== Rattus norvegicus Bromodomain containing 7 (Brd7) [A0A0G2JTM7] ==

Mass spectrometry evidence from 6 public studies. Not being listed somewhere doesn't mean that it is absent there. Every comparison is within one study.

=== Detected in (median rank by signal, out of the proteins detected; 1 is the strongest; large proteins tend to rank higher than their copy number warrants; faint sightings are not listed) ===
heart primordium: rank 2800 of 7200 (1 study)
thymus: rank 2100 of 3800 (1 study)
INS-1 cells: rank 2700 of 5000 (1 study)
primitive heart tube: rank 3400 of 7100 (1 study)
R28 cells: rank 2900 of 4200 (1 study)
INS-1E cells: rank 5300 of 10000 (1 study)

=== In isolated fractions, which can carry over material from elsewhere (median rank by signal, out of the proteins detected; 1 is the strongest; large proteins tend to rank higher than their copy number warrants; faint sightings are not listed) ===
INS-1E cells, nucleus: rank 1900 of 9300 (1 study)

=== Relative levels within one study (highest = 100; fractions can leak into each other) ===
fractions of INS-1E cells: nucleus 100, membranes 24, whole 18, cytoplasm 2

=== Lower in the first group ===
rat INS-1E insulinoma cells | thapsigargin 200 nM (16 h) vs untreated | 1.6× (n=2)
rat INS-1E insulinoma cells | thapsigargin 200 nM (24 h) vs untreated | 1.9× (n=2)

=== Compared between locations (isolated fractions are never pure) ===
Rattus norvegicus INS-1E cells | cytoplasm vs total lysate | 11× lower (n=3)
Rattus norvegicus INS-1E cells | nucleus vs total lysate | 5.2× higher (n=3)